## CELE_F42G8.10, NADH dehydrogenase [ubiquinone] 1 beta subcomplex subunit 11, mitochondrial, Caenorhabditis elegans

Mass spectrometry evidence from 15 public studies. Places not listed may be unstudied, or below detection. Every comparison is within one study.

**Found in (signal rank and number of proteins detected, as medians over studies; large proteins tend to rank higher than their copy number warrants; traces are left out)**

whole animal | #680 of 3300 (2 studies, 150 to 1200)
larva | #760 of 3300 (1 study)
intestine | #630 of 2100 (1 study)
whole body | #980 of 5100 (3 studies, 490 to 1600)
dauer larva | #820 of 3100 (1 study)
whole organism | #980 of 3800 (3 studies, 880 to 2100)
adult worm | #800 of 2100 (1 study)
gonad | #960 of 2500 (1 study)
young adult | #1700 of 5200 (2 studies, 1500 to 1900)

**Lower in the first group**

whole L1 larvae of Caenorhabditis elegans lin-52(n771) mutants; UV-B (60 mJ/cm2, 6 h) vs mock treatment: 1.6x (n=5)
soluble fraction of lysate from non-synchronized hsp-17 deletion Caenorhabditis elegans heated at 37 °C; added Hsp17 vs no added chaperone: 1.9x (n=4)
soluble fraction of lysate from non-synchronized hsp-17 deletion Caenorhabditis elegans heated at 37 °C; added Sip1 vs no added chaperone: 3.4x (n=4)
whole adult C. elegans worms; day 5 vs day 1 of adulthood, wild type: 1.9x (n=4)
whole adult C. elegans worms; daf-2(e1370) vs wild type, both at day 15 of adulthood: 1.8x (n=4)

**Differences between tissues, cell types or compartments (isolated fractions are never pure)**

Caenorhabditis elegans; gonad vs intestine, single-worm tissue: 2.6x lower (n=6)
Caenorhabditis elegans; gonad vs intestine, tissue pooled from five worms: 2.5x lower (n=4)
Caenorhabditis elegans; gonad vs intestine: 2.1x lower (n=3)